Title: CYP708A2 Cytochrome P450 708A2 in Arabidopsis thaliana [Q8L7D5]

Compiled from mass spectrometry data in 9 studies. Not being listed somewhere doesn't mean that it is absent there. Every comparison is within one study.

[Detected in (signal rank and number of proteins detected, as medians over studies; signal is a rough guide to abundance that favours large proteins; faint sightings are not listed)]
root; rank 1200 of 6600 (5 studies, 770 to 3800)
shoot; rank 2600 of 5300 (2 studies, 1800 to 3300)

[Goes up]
jasmonic acid vs control medium — chromatin-enriched fraction of 5-day-old etiolated Arabidopsis thaliana al6 mutant seedling shoots — quantified only in al6 JA (n=3)
lon1-1 mutant vs wild type Col-0 — 8-day-old dark-grown seedlings of Arabidopsis thaliana — 4.4x (n=3)
nitrogen starvation vs control with nitrogen — Arabidopsis thaliana Col-0 plants — 2.4x (n=4)

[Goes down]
proUBQ10::sfGFP-MfnG (OMY-producing) vs wild type — roots of 14-day-old Arabidopsis thaliana seedlings grown on MS Gelzan plates — 1.9x (n=3)

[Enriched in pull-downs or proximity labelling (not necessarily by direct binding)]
FLAG-tagged wild-type HSP70-1 pull-down vs untagged control — anti-FLAG pull-downs from roots of Arabidopsis thaliana fei1fei2 seedlings — 2.9x (n=6)